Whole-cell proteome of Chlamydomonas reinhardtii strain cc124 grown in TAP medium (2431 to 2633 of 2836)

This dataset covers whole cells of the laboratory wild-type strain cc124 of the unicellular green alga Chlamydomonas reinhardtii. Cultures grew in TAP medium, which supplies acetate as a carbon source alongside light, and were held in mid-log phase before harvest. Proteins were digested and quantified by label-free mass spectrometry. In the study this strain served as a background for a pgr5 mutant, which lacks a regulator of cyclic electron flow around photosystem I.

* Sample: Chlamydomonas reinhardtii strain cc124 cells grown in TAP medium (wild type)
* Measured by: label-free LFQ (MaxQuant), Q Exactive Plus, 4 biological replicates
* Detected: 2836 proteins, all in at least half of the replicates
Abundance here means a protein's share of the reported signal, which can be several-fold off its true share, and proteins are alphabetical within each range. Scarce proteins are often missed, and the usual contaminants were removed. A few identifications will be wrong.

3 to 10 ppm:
gene name	protein
ABI3	ABI3/VP1 family transcription factor___(1 of 2) PTHR31140:SF1 - B3 DOMAIN-CONTAINING TRANSCRIPTION FACTOR ABI3
ADH12	Alcohol dehydrogenase___(1 of 1) 1.6.5.5 - NADPH:quinone reductase / Zeta-crystallin
ADH6	Alcohol dehydrogenase___(1 of 1) PTHR11695:SF559 - GALACTITOL-1-PHOSPHATE 5-DEHYDROGENASE
ADK6	Adenylate kinase___(1 of 1) PTHR23359//PTHR23359:SF94 - NUCLEOTIDE KINASE // ADENYLATE KINASE 1, MITOCHONDRIAL-RELATED
AP4B4	Beta4-Adaptin___(1 of 1) KOG1061 - Vesicle coat complex AP-1/AP-2/AP-4, beta subunit
AP4E1	Epsilon4-Adaptin___(1 of 1) K12400 - AP-4 complex subunit epsilon-1 (AP4E1)
ATPVF	Vacuolar ATP synthase subunit F___(1 of 1) K02151 - V-type H+-transporting ATPase subunit F (ATPeV1F, ATP6S14)
BCC3	Acetyl-CoA biotin carboxyl carrier___(1 of 1) K11262 - acetyl-CoA carboxylase / biotin carboxylase (ACAC)
BIP2	Endoplasmic reticulum associated Hsp70 protein___(1 of 2) K09490 - heat shock 70kDa protein 5 (HSPA5, BIP)
CGL113	Dienelactone hydrolase family protein___(1 of 2) K01061 - carboxymethylenebutenolidase (E3.1.1.45)
CGL152	Conserved in the Green Lineage___(1 of 1) PTHR14859 - CALCOFLUOR WHITE HYPERSENSITIVE PROTEIN PRECURSOR
CGL20	Conserved in the Green Lineage
CGL25	Hydroxyproline O-arabinosyl transferase 1___(1 of 16) PF14295 - PAN domain (PAN_4)
CGL37	conserved protein related to shikimate kinase
CHLREDRAFT_174358	1-acyl-sn-glycerol-3-phosphate acyltransferase CHLREDRAFT_174358
CHLREDRAFT_32523	Acyl-lipid (7-3)-desaturase, chloroplastic
CHLRE_01g005950v5	//unknown protein//
CHLRE_01g008550v5	(1 of 2) PTHR24058:SF23 - SERINE/THREONINE KINASE-RELATED
CHLRE_01g016150v5	(1 of 1) PTHR16222//PTHR16222:SF15 - ADP-RIBOSYLGLYCOHYDROLASE // SUBFAMILY NOT NAMED
CHLRE_01g020400v5	(1 of 1) K13111 - WD40 repeat-containing protein SMU1 (SMU1)
CHLRE_01g023300v5	(1 of 1) 1.1.1.370 - Scyllo-inositol 2-dehydrogenase (NAD(+))
CHLRE_01g030550v5	UBA domain-containing protein
CHLRE_01g033832v5	possible DEAD-box helicase___(1 of 1) PTHR24031//PTHR24031:SF247 - RNA HELICASE // DEAD-BOX ATP-DEPENDENT RNA HELICASE 39
CHLRE_01g034451v5	(1 of 1) K14012 - UBX domain-containing protein 1 (SHP1, UBX1, NSFL1C)
CHLRE_01g035000v5	(1 of 1) K14791 - periodic tryptophan protein 1 (PWP1)
CHLRE_01g069472v5	(1 of 1) PTHR10890//PTHR10890:SF10 - CYSTEINYL-TRNA SYNTHETASE // CYSTEINE-TRNA LIGASE
CHLRE_02g090600v5	(1 of 1) PTHR22652:SF0 - NUCLEOPORIN NUP43
CHLRE_02g101850v5	N-acetyltransferase___(1 of 1) PTHR23091//PTHR23091:SF46 - N-TERMINAL ACETYLTRANSFERASE // N-ALPHA-ACETYLTRANSFERASE 50
CHLRE_02g103000v5	DNA methylase in the FkbM family___(1 of 13) PF05050 - Methyltransferase FkbM domain (Methyltransf_21)
CHLRE_02g104951v5	(1 of 36) PTHR18937 - STRUCTURAL MAINTENANCE OF CHROMOSOMES SMC FAMILY MEMBER
CHLRE_03g151000v5	Uncharacterized protein
CHLRE_03g157751v5	(1 of 11) PF13360 - PQQ-like domain (PQQ_2)
CHLRE_03g179901v5	//unknown protein//
CHLRE_03g182350v5	(1 of 1) K13176 - THO complex subunit 7 (THOC7)
CHLRE_03g189450v5	(1 of 2) PTHR22769:SF33 - NUCLEOSIDE DIPHOSPHATE-LINKED MOIETY X MOTIF 17
CHLRE_03g191150v5	(1 of 1) PTHR23322//PTHR23322:SF6 - FAS-ASSOCIATED PROTEIN // UBX DOMAIN-CONTAINING PROTEIN 7
CHLRE_03g191850v5	Short-chain dehydrogenase/reductase___(1 of 1) 1.1.1.184//1.1.1.300
CHLRE_03g195388v5	//unknown protein//
CHLRE_03g196850v5	(1 of 1) K14549 - U3 small nucleolar RNA-associated protein 15 (UTP15)
CHLRE_03g199983v5	(1 of 1) PTHR11668//PTHR11668:SF257 - SERINE/THREONINE PROTEIN PHOSPHATASE // SUBFAMILY NOT NAMED
CHLRE_03g201776v5	(1 of 1) PTHR12292 - RWD DOMAIN-CONTAINING PROTEIN
CHLRE_03g205800v5	(1 of 1) KOG0294 - WD40 repeat-containing protein
CHLRE_03g211745v5	(1 of 1) K00666 - fatty-acyl-CoA synthase
CHLRE_04g215350v5	(1 of 1) K14552 - NET1-associated nuclear protein 1 (U3 small nucleolar RNA-associated protein 17) (NAN1, UTP17, WDR75)
CHLRE_04g217955v5	Putative phosphoserine phosphatase___(1 of 2) K01079 - phosphoserine phosphatase (serB, PSPH)
CHLRE_04g218850v5	Putative small nucleolar ribonucleoprotein U3 protein___(1 of 1) K14846 - ribosome production factor 1 (RPF1)
CHLRE_04g225350v5	(1 of 1) PTHR14445 - GRB10 INTERACTING GYF PROTEIN
CHLRE_05g232752v5	(1 of 1) PF08695 - Cytochrome oxidase complex assembly protein 1 (Coa1)
CHLRE_05g241000v5	DUF2322 family protein
CHLRE_05g241639v5	(1 of 3) K09858 - SEC-C motif domain protein (K09858)
CHLRE_06g251000v5	//unknown protein//
CHLRE_06g251350v5	(1 of 1) K14829 - pre-rRNA-processing protein IPI3 (IPI3)
CHLRE_06g258950v5	(1 of 546) 2.7.11.1 - Non-specific serine/threonine protein kinase / Threonine-specific protein kinase
CHLRE_06g277100v5	Saccharopine dehydrogenase NADP binding domain-containing protein
CHLRE_06g278175v5	(1 of 1) K14793 - ribosomal RNA-processing protein 9 (RRP9)
CHLRE_06g278500v5	tRNA (guanine-N1)-methyltransferase___(1 of 2) K15445 - tRNA (guanine9-N1)-methyltransferase
CHLRE_06g291550v5	//unknown protein//
CHLRE_06g307850v5	//unknown protein//
CHLRE_06g308350v5	Serine/threonine protein phosphatase 6 homolog, metallophosphoesterase___(1 of 1) K15498 - serine/threonine-protein phosphatase 6 catalytic subunit
CHLRE_06g310100v5	(1 of 104) 2.7.11.25 - Mitogen-activated protein kinase kinase kinase / MLTK
CHLRE_07g313450v5	//unknown protein//
CHLRE_07g322176v5	(1 of 1) K03002 - DNA-directed RNA polymerase I subunit RPA2 (RPA2, POLR1B)
CHLRE_07g325748v5	(1 of 1) 3.5.2.9 - 5-oxoprolinase (ATP-hydrolyzing) / Pyroglutamase (ATP-hydrolyzing)
CHLRE_07g338250v5	(1 of 4) PF04073 - Aminoacyl-tRNA editing domain (tRNA_edit)
CHLRE_07g356850v5	(1 of 7) PF00582 - Universal stress protein family (Usp)
CHLRE_08g358900v5	(1 of 3) 2.4.2.8 - Hypoxanthine phosphoribosyltransferase / Transphosphoribosidase
CHLRE_08g378250v5	S-adenosyl-L-methionine-dependent methyltransferase___(1 of 1) 2.1.1.85 - Protein-histidine N-methyltransferase / Protein methylase IV
CHLRE_09g386550v5	(1 of 1) K12492 - ADP-ribosylation factor GTPase-activating protein 1 (ARFGAP1)
CHLRE_09g389245v5	(1 of 1) PTHR24078//PTHR24078:SF205 - DNAJ HOMOLOG SUBFAMILY C MEMBER // DNAJ HEAT SHOCK N-TERMINAL DOMAIN-CONTAINING PROTEIN
CHLRE_09g390319v5	(1 of 1) PTHR10663:SF186 - PROTEIN M02B7.5, ISOFORM A
CHLRE_09g397327v5	(1 of 1) PTHR11139//PTHR11139:SF68 - ATAXIA TELANGIECTASIA MUTATED ATM -RELATED // DNA-DEPENDENT PROTEIN KINASE CATALYTIC SUBUNIT
CHLRE_09g397400v5	Short-chain dehydrogenase/reductase___(1 of 2) K19329 - WW domain-containing oxidoreductase (WWOX)
CHLRE_09g397660v5	//unknown protein//
CHLRE_09g401350v5	//unknown protein//
CHLRE_09g403034v5	Isochorismatase-like domain-containing protein
CHLRE_09g408550v5	(1 of 1) K10684 - ubiquitin-like 1-activating enzyme E1 A (UBLE1A, SAE1)
CHLRE_09g415400v5	(1 of 1) PTHR15922//PTHR15922:SF2 - FAMILY NOT NAMED // NEUROBLASTOMA-AMPLIFIED SEQUENCE
CHLRE_09g416000v5	Pre-mRNA processing factor 3-like protein___(1 of 1) K12843 - U4/U6 small nuclear ribonucleoprotein PRP3 (PRPF3, PRP3)
CHLRE_09g416700v5	Related to rhamnosyl methyltransferase___(1 of 7) PF13578
CHLRE_10g422700v5	S-adenosyl-L-methionine-dependent methyltransferase___(1 of 2) KOG4300 - Predicted methyltransferase
CHLRE_10g423800v5	(1 of 1) K10885 - ATP-dependent DNA helicase 2 subunit 2 (XRCC5, KU80, G22P2)
CHLRE_10g428678v5	tRNA uridine 5-carboxymethylaminomethyl modification enzyme___(1 of 1) K03495 - tRNA uridine 5-carboxymethylaminomethyl modification enzyme (gidA, mnmG, MTO1)
CHLRE_10g434250v5	(1 of 1) PTHR15371//PTHR15371:SF7 - TIM23 // SUBFAMILY NOT NAMED
CHLRE_10g435400v5	(1 of 1) PTHR12161:SF5 - PROTEIN ISTR-1, ISOFORM A
CHLRE_10g441000v5	(1 of 1) K17498 - transcription factor SPN1 (SPN1, IWS1)
CHLRE_10g443650v5	(1 of 1) K15627 - tether containing UBX domain for GLUT4 (ASPSCR1, ASPL)
CHLRE_10g464050v5	//unknown protein//
CHLRE_11g467527v5	(1 of 1) PTHR24286//PTHR24286:SF0 - FAMILY NOT NAMED // CYTOCHROME P450 61
CHLRE_11g467531v5	//unknown protein//
CHLRE_11g467639v5	(1 of 1) PTHR22684:SF0 - TRANSCRIPTION FACTOR 25
CHLRE_11g467769v5	//unknown protein//
CHLRE_11g475900v5	(1 of 1) PTHR12121//PTHR12121:SF34 - CARBON CATABOLITE REPRESSOR PROTEIN 4 // LD39302P
CHLRE_11g482450v5	//unknown protein//
CHLRE_12g485550v5	(1 of 1) 4.1.3.4 - Hydroxymethylglutaryl-CoA lyase / HMG-CoA lyase
CHLRE_12g497850v5	//unknown protein//
CHLRE_12g498150v5	(1 of 2) PTHR22847//PTHR22847:SF431 - WD40 REPEAT PROTEIN // SUBFAMILY NOT NAMED
CHLRE_12g510000v5	(1 of 2) PF05542 - Protein of unknown function (DUF760) (DUF760)
CHLRE_12g519050v5	//unknown protein//
CHLRE_12g519450v5	(1 of 1) PTHR10219//PTHR10219:SF36 - GLYCOLIPID TRANSFER PROTEIN-RELATED // SUBFAMILY NOT NAMED
CHLRE_12g534400v5	//unknown protein//
CHLRE_12g541550v5	//unknown protein//
CHLRE_12g543100v5	(1 of 1) K03256 - tRNA (adenine-N(1)-)-methyltransferase non-catalytic subunit (TRM6, GCD10)
CHLRE_13g566250v5	//unknown protein//
CHLRE_13g566700v5	(1 of 1) K11094 - U2 small nuclear ribonucleoprotein B (SNRPB2)
CHLRE_13g575750v5	(1 of 1) 2.5.1.105 - 7,8-dihydropterin-6-yl-methyl-4-(beta-D-ribofuranosyl)aminobenzene 5-phosphate synthase / Dihydropteroate synthase
CHLRE_13g584250v5	//unknown protein//
CHLRE_13g584500v5	//unknown protein//
CHLRE_13g607600v5	FAD synthase
CHLRE_14g611950v5	//unknown protein//
CHLRE_14g612800v5	//unknown protein//
CHLRE_14g615800v5	(1 of 4) PTHR31563:SF1 - ION CHANNEL POLLUX-RELATED
CHLRE_14g621000v5	Pre-mRNA splicing factor___(1 of 1) K12869 - crooked neck (CRN, CRNKL1, CLF1, SYF3)
CHLRE_14g630883v5	(1 of 2) K03921 - acyl- (DESA1)
CHLRE_16g650050v5	(1 of 2) PTHR12231:SF112 - RHODANESE-LIKE DOMAIN-CONTAINING PROTEIN 14, CHLOROPLASTIC
CHLRE_16g658450v5	(1 of 1) K03977 - GTP-binding protein (engA)
CHLRE_16g659600v5	(1 of 1) K14834 - nucleolar complex protein 3 (NOC3)
CHLRE_16g659900v5	//unknown protein//
CHLRE_16g663600v5	Major facilitator superfamily (MFS) profile domain-containing protein
CHLRE_16g665650v5	(1 of 1) K03665 - GTP-binding protein HflX (hflX)
CHLRE_16g668150v5	//unknown protein//
CHLRE_16g672050v5	(1 of 1) PTHR14097:SF7 - OXIDOREDUCTASE HTATIP2
CHLRE_16g675450v5	Short-chain dehydrogenase/reductase___(1 of 1) PTHR24322//PTHR24322:SF383 - FAMILY NOT NAMED // L-XYLULOSE REDUCTASE-RELATED
CHLRE_16g675602v5	(1 of 1) K12669 - oligosaccharyltransferase complex subunit gamma (OST3, OST6)
CHLRE_16g675850v5	(1 of 1) K00249//K11729 - acyl-CoA dehydrogenase (ACADM, acd) // acyl-CoA dehydrogenase family member 10 (ACAD10)
CHLRE_16g676350v5	(1 of 1) PTHR23073//PTHR23073:SF37 - 26S PROTEASE REGULATORY SUBUNIT // SUBFAMILY NOT NAMED
CHLRE_16g677765v5	(1 of 4) PF00207 - Alpha-2-macroglobulin family (A2M)
CHLRE_16g680450v5	//unknown protein//
CHLRE_16g682350v5	(1 of 1) PTHR11685:SF154 - E3 UBIQUITIN-PROTEIN LIGASE ARI5-RELATED
CHLRE_16g683437v5	(1 of 1) K16278 - E3 ubiquitin-protein ligase HOS1
CHLRE_16g684900v5	//unknown protein//
CHLRE_16g694208v5	(1 of 3) PF15613 - WSTF, HB1, Itc1p, MBD9 motif 2 (WHIM2)
CHLRE_16g695800v5	(1 of 4) 2.4.1.19 - Cyclomaltodextrin glucanotransferase / Cyclodextrin glycosyltransferase
CHLRE_16g695850v5	//unknown protein//
CHLRE_17g708100v5	Similar to Hypoxanthine-Guanine___(1 of 3) 2.4.2.8 - Hypoxanthine phosphoribosyltransferase / Transphosphoribosidase
CHLRE_17g722250v5	Uncharacterized protein
CHLRE_17g744897v5	Uncharacterized protein
CHLRE_19g750247v5	(1 of 1) 5.2.1.12 - Zeta-carotene isomerase / 15-cis-zeta-carotene isomerase
CHLRE_36g759647v5	(1 of 3) 3.1.3.24 - Sucrose-phosphate phosphatase / Sucrose-6-phosphate phosphatase
CHLRE_50g761447v5	(1 of 1) K03500 - 16S rRNA (cytosine967-C5)-methyltransferase
COG1	Component of oligomeric golgi complex___(1 of 1) PTHR31658:SF0 - CONSERVED OLIGOMERIC GOLGI COMPLEX SUBUNIT 1
COG7	Component of oligomeric golgi complex___(1 of 1) PTHR21443 - CONSERVED OLIGOMERIC GOLGI COMPLEX COMPONENT 7
CPLD39	Conserved in the Plant Lineage and Diatoms
CPX2	Coproporphyrinogen III oxidase___(1 of 1) PTHR10755//PTHR10755:SF3 - COPROPORPHYRINOGEN III OXIDASE, MITOCHONDRIAL // SUBFAMILY NOT NAMED
Cre13.g592500.t1.1	(1 of 1) K00953 - FAD synthetase (FLAD1)
CUL1	Ubiquitin ligase SCF complex subunit Cullin___(1 of 1) K03869 - cullin 3 (CUL3)
CYN51	Cyclophilin___(1 of 2) K05864 - peptidyl-prolyl isomerase D
DEG6	Deg protease___(1 of 2) PTHR22939:SF67 - PROTEASE DO-LIKE 9
ECT1	CDP-Ethanolamine synthase___(1 of 1) 2.7.7.14 - Ethanolamine-phosphate cytidylyltransferase / Phosphorylethanolamine transferase
EZY5	Early zygote expressed protein
FAP2	TPR-domain Flagellar Associated Protein 2___(1 of 3) PTHR19959:SF128 - KINESIN LIGHT CHAIN 2
FAP270	Flagellar Associated Protein 270___(1 of 3) PTHR24193//PTHR24193:SF87 - ANKYRIN REPEAT PROTEIN // SUBFAMILY NOT NAMED
FAP272	Flagellar Associated Protein 272 similar to calmodulin___(1 of 1) PTHR23050//PTHR23050:SF190 - CALCIUM BINDING PROTEIN // SUBFAMILY NOT NAMED
FAP291	Flagellar Associated Protein 291
FAP402	Flagellar Associated Protein Kinase 402___(1 of 104) 2.7.11.25 - Mitogen-activated protein kinase kinase kinase / MLTK
FAP41	Flagellar Associated Protein 41
GST3	
HEL29	DEAD/DEAH box helicase___(1 of 5) K12823 - ATP-dependent RNA helicase DDX5/DBP2 (DDX5, DBP2)
HEL3	DEAH box ATP-dependent RNA helicase___(1 of 1) K14805 - ATP-dependent RNA helicase DDX24/MAK5
HEM2	Ferrochelatase___(1 of 1) 4.99.1.1 - Ferrochelatase / Protoheme ferro-lyase
HSP33	Heat shock protein 33___(1 of 1) K04083 - molecular chaperone Hsp33 (hslO)
IFT139	Intraflagellar transport protein 139___(1 of 1) PTHR14699 - STI2 PROTEIN-RELATED
IFT27	Intraflagellar transport protein 27
IFT74	Intraflagellar transport protein 74
KAP1	Kinesin II Associated Protein 1___(1 of 1) PTHR15605 - KINESIN-ASSOCIATED PROTEINS
MGT1	Putative Magnesium transporter___(1 of 1) KOG3918 - Predicted membrane protein
MMP13	Matrix metalloproteinase___(1 of 37) 3.4.24.38 - Gametolysin / Lysin
MRPL21	Mitochondrial ribosomal protein L21___(1 of 1) K02888 - large subunit ribosomal protein L21 (RP-L21, MRPL21, rplU)
NAR1.3	Formate/nitrite transporter___(1 of 6) PTHR30520//PTHR30520:SF0 - FORMATE TRANSPORTER-RELATED // FORMATE TRANSPORTER 1-RELATED
NCL19	OctotricoPeptide Repeat Protein___(1 of 30) PF08373 - RAP domain (RAP)
NFU1	Iron-sulfur cluster assembly protein___(1 of 2) KOG2358 - NifU-like domain-containing proteins
NOP10	Nucleolar protein, Structural Component of H/ACA snoRNPs___(1 of 1) K11130 - H/ACA ribonucleoprotein complex subunit 3 (NOP10, NOLA3)
PBG1	20S proteasome beta subunit, type 4___(1 of 1) K02736 - 20S proteasome subunit beta 7 (PSMB4)
PHC4	Pherophorin-chlamydomonas homolog 4___(1 of 70) PF12499 - Pherophorin (DUF3707)
PHO1	Alkaline phosphatase___(1 of 1) PTHR11575//PTHR11575:SF29 - 5-NUCLEOTIDASE-RELATED // SUBFAMILY NOT NAMED
PPR11	PentratricoPeptide Repeat protein
PRF1	Peptide chain release factor___(1 of 1) KOG2726 - Mitochondrial polypeptide chain release factor
RDP4	Putative rhodanese domain phosphatase___(1 of 25) PF00581 - Rhodanese-like domain (Rhodanese)
RFA2	Replication protein A, 30 kDa subunit___(1 of 1) K10739 - replication factor A2 (RFA2, RPA2)
RFD2	diaminohydroxyphosphoribosylaminopyrimidine deaminase___(1 of 1) PTHR11079//PTHR11079:SF76 - CYTOSINE DEAMINASE // SUBFAMILY NOT NAMED
RIB43	Flagellar protofilament ribbon protein 43___(1 of 1) PTHR14517 - RIB43A-RELATED
RPB3	DNA-directed RNA polymerase II, 36 kDa polypeptide___(1 of 1) K03011 - DNA-directed RNA polymerase II subunit RPB3 (RPB3, POLR2C)
SBE4	Starch Branching Enzyme___(1 of 1) 3.2.1.141 - 4-alpha-D-((1->4)-alpha-D-glucano)trehalose trehalohydrolase / Maltooligosyl trehalose trehalohydrolase
SDC1	Serine decarboxylase___(1 of 1) 4.1.1.22 - Histidine decarboxylase / L-histidine carboxy-lyase
SEC12	regulator of COP-II vesicle coat___(1 of 1) PTHR23284 - PROLACTIN REGULATORY ELEMENT BINDING PROTEIN
SFA1	SF-assemblin
SMP2	Small nuclear ribonucleoprotein SmG___(1 of 1) K11099 - small nuclear ribonucleoprotein G (SNRPG, SMG)
SMP8	U6 snRNA-associated Sm-like small nuclear riboprotein LSm3___(1 of 1) K12622 - U6 snRNA-associated Sm-like protein LSm3 (LSM3)
SNF1	SNF1-related kinase___(1 of 1) PTHR24343//PTHR24343:SF183 - SERINE/THREONINE KINASE // SUBFAMILY NOT NAMED
SOM4	S-adenosyl-L-methionine-dependent O-methyltransferase___(1 of 4) PTHR13600:SF12 - LEUCINE CARBOXYL METHYLTRANSFERASE
SQS1	Squalene synthase___(1 of 1) 2.5.1.21 - Squalene synthase / Squalene synthetase
SUFS1	Group II cysteine desulfurase___(1 of 1) K11717 - cysteine desulfurase / selenocysteine lyase (sufS)
SULTR3	Sulfate transporter___(1 of 1) PTHR11814//PTHR11814:SF111 - SULFATE TRANSPORTER // SUBFAMILY NOT NAMED
TEH6	Acyl-CoA thioesterase-like protein___(1 of 2) K17361 - acyl-coenzyme A thioesterase 9
THI10	Hydroxyethylthiazole kinase___(1 of 1) 2.7.1.50 - Hydroxyethylthiazole kinase
TIM14	Presequence translocase-associated protein import motor subunit___(1 of 1) K09539 - DnaJ homolog subfamily C member 19 (DNAJC19)
TOP1	DNA topoisomerase I___(1 of 1) K03163 - DNA topoisomerase I
TOP2	DNA topoisomerase II___(1 of 1) K03164 - DNA topoisomerase II
UMM7	UbiE/COQ5 methyltransferase family protein___(1 of 1) PTHR23150//PTHR23150:SF24 - SULFATASE MODIFYING FACTOR 1, 2 // SUBFAMILY NOT NAMED
VPS29	Subunit of Retromer complex___(1 of 1) K18467 - vacuolar protein sorting-associated protein 29 (VPS29)
VPS5B	Subunit of Retromer complex___(1 of 2) K17917 - sorting nexin-1/2 (SNX1_2)
VTE4	Tocopherol O-methyltransferase/gamma-tocopherol methyltransferase___(1 of 1) 2.1.1.95 - Tocopherol O-methyltransferase
VTI2	Intra-Golgi Qb-SNARE, Gos1/Gos28-family (Qb.II)___(1 of 1) K08495 - golgi SNAP receptor complex member 1 (GOSR1, GOS1)
XYK1	Xylulose kinase___(1 of 1) 2.7.1.17 - Xylulokinase / Xylulose kinase